Mus musculus Erc2 – ERC protein 2

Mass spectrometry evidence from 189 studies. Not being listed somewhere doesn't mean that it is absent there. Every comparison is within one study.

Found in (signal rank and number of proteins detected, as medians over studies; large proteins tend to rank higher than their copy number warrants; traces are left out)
• thalamus: no. 290 of 8800 (1 study)
• prefrontal cortex: no. 290 of 5600 (4 studies, 180 to 540)
• frontal cortex: no. 520 of 5400 (2 studies, 440 to 610)
• hippocampus: no. 630 of 4100 (43 studies, middle half 430 to 920)
• cerebral cortex: no. 740 of 4800 (14 studies, middle half 400 to 1100)
• striatum: no. 840 of 4900 (10 studies, middle half 620 to 1200)
• brain: no. 860 of 5000 (41 studies, middle half 380 to 1500)
• cortex: no. 710 of 2500 (3 studies, 470 to 940)
• ventral tegmental area: no. 830 of 3200 (1 study)
• motor cortex: no. 700 of 2100 (1 study)
• primary neurons: no. 1500 of 9200 (1 study)
• cultured hippocampal neurons: no. 1100 of 4400 (1 study)
• hippocampal CA pyramidal cell layer: no. 1000 of 3800 (1 study)
• hippocampal slice culture: no. 720 of 1700 (1 study)
• medial prefrontal cortex: no. 890 of 2400 (1 study)
• forebrain: no. 1600 of 7600 (1 study)
• hypothalamus: no. 1500 of 6000 (5 studies, 830 to 2000)
• dentate gyrus granule cell layer: no. 1200 of 3700 (1 study)
• dentate gyrus: no. 1200 of 3800 (2 studies, 740 to 1700)
• olfactory bulb: no. 1300 of 3600 (3 studies, 640 to 1800)
• nucleus accumbens: no. 980 of 1500 (3 studies, 600 to 1100)
• cortical GFP-negative cells: no. 1600 of 3900 (2 studies, 1400 to 1800)
• cortical neurons: no. 1900 of 5500 (7 studies, 340 to 4400)
• hippocampal neurons: no. 2400 of 8000 (1 study)
• mixed forebrain culture: no. 1600 of 3300 (1 study)
• hippocampal graft (Homo sapiens with Mus musculus): no. 2600 of 7600 (1 study)
• microglia: no. 2700 of 6000 (3 studies, 1800 to 4300)
• spinal cord stem cell cultures: no. 2500 of 4900 (1 study)
• kidney: no. 3700 of 9200 (2 studies, 2100 to 5200)
• cortical neurons (Mus musculus with West Nile virus): no. 2800 of 4800 (1 study)
• cerebellum: no. 3300 of 6600 (5 studies, 1500 to 4000)
• cortico-hippocampal neurons: no. 2500 of 3800 (1 study)
• colon: no. 3900 of 8800 (1 study)
• testis: no. 4000 of 8600 (1 study)
• retina: no. 3500 of 6500 (4 studies, 2300 to 4700)
• liver sinusoidal endothelial cells: no. 3900 of 6500 (1 study)
• glomeruli: no. 5300 of 9700 (1 study)

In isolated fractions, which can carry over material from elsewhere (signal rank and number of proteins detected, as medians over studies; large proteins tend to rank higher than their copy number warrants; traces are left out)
• hippocampus, autophagic vesicles: no. 100 of 1800 (1 study)
• brain, synaptoneurosomes: no. 160 of 4300 (1 study)
• cerebral cortex, synaptoneurosomes: no. 210 of 5500 (2 studies, 100 to 310)
• brain, membranes: no. 180 of 3900 (3 studies, 120 to 590)
• brain, synaptosomes: no. 130 of 1800 (1 study)
• hippocampus, synaptic membranes: no. 180 of 2900 (1 study)
• prefrontal cortex, synaptic membranes: no. 190 of 3100 (1 study)
• brain, synaptic vesicles: no. 220 of 3100 (1 study)
• hippocampus, FACS-sorted mossy fiber synaptosomes: no. 230 of 2400 (1 study)
• cerebral cortex, synaptic membranes: no. 180 of 1100 (1 study)
• striatum, synaptic membranes: no. 350 of 2700 (2 studies, 300 to 400)
• striatum synaptosomes, synaptosomes: no. 370 of 2500 (1 study)
• spinal cord, insoluble fraction: no. 460 of 3800 (1 study)
• synaptosomes: no. 380 of 2300 (2 studies, 350 to 400)
• hippocampus, P2 membrane fraction: no. 440 of 2900 (1 study)
• striatum, synaptosomes: no. 730 of 7800 (1 study)
• brain, mitochondria: no. 470 of 3100 (1 study)
• hippocampus, synaptosomes: no. 550 of 3100 (5 studies, 420 to 750)
• cerebral cortex, synaptosomes: no. 1000 of 8100 (1 study)
• inferior colliculus, synaptosome-enriched P2 fraction: no. 1300 of 4700 (1 study)
• cerebral cortex, cytosol: no. 2400 of 8200 (1 study)

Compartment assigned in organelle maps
• cytosol: E14TG2a cells

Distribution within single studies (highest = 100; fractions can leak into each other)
• brain 100, kidney 12, liver 11
• hippocampus 100, cerebral cortex 97, cerebellum 50
• brain 100, liver 24, kidney 20
• dorsal spinal cord 100, dorsal root ganglion 17
• hippocampus 100, frontal cortex 97, striatum 66, septum 65, down to cerebellum 21

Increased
• brain of C57BL/6J mice; 4 weeks vs 1 week of age: 2.1× (n=9)
• liver of male C57BL/6 mice; NPLC0393 vs no NPLC0393, both with CCl4: 1.6× (n=3)

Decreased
• cultured dorsal root ganglion explants of adult wild-type mice; oxaliplatin (50 uM, 48 h) vs vehicle: 2.1× (n=4)
• cultured dorsal root ganglion explants of adult wild-type mice; oxaliplatin (25 uM, 48 h) vs vehicle: 1.9× (n=4)
• cranial motor neurons induced from mouse embryonic stem cells; cyclopiazonic acid (36 h) vs untreated: 1.5× (n=2)
• cytoplasmic fraction of livers from 3-month-old C57BL/6 mice; hepatocyte Atg7 knockout with p62 S351A vs control: 10×
• striatum of mice; R6/2 vs non-carrier, both with astrocyte-targeted ZFP: 5.5× (n=3)
• synaptic membrane fraction from striatum of mice; glutamatergic neuron-specific Fbxo7 knockout vs wild type: 1.7× (n=3)

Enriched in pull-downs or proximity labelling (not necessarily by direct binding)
• brain tissue of wild-type and R6/2 Huntington's disease model mice, co-immunoprecipitation; anti-RBM5 rabbit antibody pull-down vs no-antibody control, wild type: quantified only in WT RBM5 rabbit Ab (n=4)
• streptavidin pull-downs from brainstem of adult mice; TH-Cre;Rosa26-TurboID biotinylated-protein pull-down vs wild-type without TurboID: quantified only in TurboID mice (n=3)
• streptavidin pull-downs of biotinylated proteins from mouse cortical neurons; PSD95 turboID vs no turboID: 2.4× (n=2)
• streptavidin pull-downs of biotinylated proteins from cultured mouse embryonic cortical neurons; Myc-BirA*-TRIM9 deltaRING pull-down vs Myc-BirA* alone: 4.1× (n=2)
• streptavidin pull-downs of biotinylated proteins from cultured mouse embryonic cortical neurons; Myc-BirA*-TRIM67 deltaRING pull-down vs Myc-BirA* alone: 2.8× (n=2)
• chromatin immunoprecipitates from formaldehyde-crosslinked liver of C57BL/6N mice; PROX1 pull-down vs IgG control: quantified only in PROX1 (n=4)
• anti-BMAL1, anti-CLOCK and control IgG chromatin pull-downs from crosslinked nuclear extracts of liver of adult C57BL/6N mice; BMAL1 pull-down vs control IgG: quantified only in Liver BMAL1 (n=4)
• anti-BMAL1, anti-CLOCK and control IgG chromatin pull-downs from crosslinked nuclear extracts of lung of adult C57BL/6N mice; BMAL1 pull-down vs control IgG: quantified only in Lung BMAL1 (n=4)
• streptavidin pull-downs from medial forebrain bundle of adult mice with APEX2 expressed in dopaminergic neurons; APEX2 labeling vs APEX2-negative control: quantified only in MFB APEX2 (n=4)
• anti-DDX41 or IgG immunoprecipitates from mouse retina; anti-DDX41 pull-down from wild-type vs IgG control pull-down: 2.7× (n=4)
• streptavidin pull-downs from striatum of adult mice with APEX2 expressed in dopaminergic neurons; APEX2 labeling vs APEX2-negative control: quantified only in Str APEX2 (n=4)
• streptavidin pull-downs of APEX2-biotinylated proteins from the striatum of adult mice with Anxa1-Cre-targeted dopamine axons; Anxa1-Cre APEX2 pull-down vs Cre-negative control, Lrrk2 G2019S vehicle: 15× (n=3)

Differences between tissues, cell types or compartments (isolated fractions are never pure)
• Mus musculus; isolated brain endothelial cells vs full brain tissue: 48× lower (n=4)
• Mus musculus synaptic membranes; cerebellum vs hippocampus, males: 8.9× lower (n=4)
• Mus musculus; cerebellum vs frontal cortex: 4.6× lower (n=8)
• Mus musculus; dorsal spinal cord vs dorsal root ganglia: 6× higher (n=6)
• Mus musculus; kidney vs brain: 8.5× lower (n=2)
• Mus musculus; kidney vs brain: 5× lower (n=2)
• Mus musculus; liver vs brain: 8.8× lower (n=2)
• Mus musculus; liver vs brain: 4.3× lower (n=2)
• mouse neural stem cells; nucleus vs cytosol: 1.8× lower (n=4)

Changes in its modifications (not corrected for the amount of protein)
• S18 phosphorylation (Q6PH08): cultured hippocampal neurons from mouse embryos (DIV21); high KCl (56 mM, 5 min) vs low KCl (5.6 mM, 5 min): 1.4× lower (n=4)
• S18 phosphorylation (Q6PH08): hippocampus of 4-week-old mice; TrkC D240A;D242A knock-in vs wild type: 1.3× higher (n=4)
• S321 phosphorylation (Q6PH08): cultured hippocampal neurons from mouse embryos (DIV21); high KCl (56 mM, 5 min) vs low KCl (5.6 mM, 5 min): 2.1× higher (n=4)
• S666 phosphorylation (Q6PH08): cultured hippocampal neurons from mouse embryos (DIV21); high KCl (56 mM, 5 min) vs low KCl (5.6 mM, 5 min): 2× higher (n=4)
• S666 phosphorylation (Q6PH08): hippocampus of adult male C57BL/6N mice; pilocarpine-induced status epilepticus vs mock treatment, both 4 h after, diazepam given to both: 1.4× lower (n=4)
• S946 phosphorylation (Q6PH08): cortex of 4-6 week-old mice; TrkC D240A;D242A knock-in vs wild type: 1.4× lower (n=4)
• T754 phosphorylation (Q6PH08): hippocampus of 4-week-old mice; TrkC D240A;D242A knock-in vs wild type: 1.7× higher (n=4)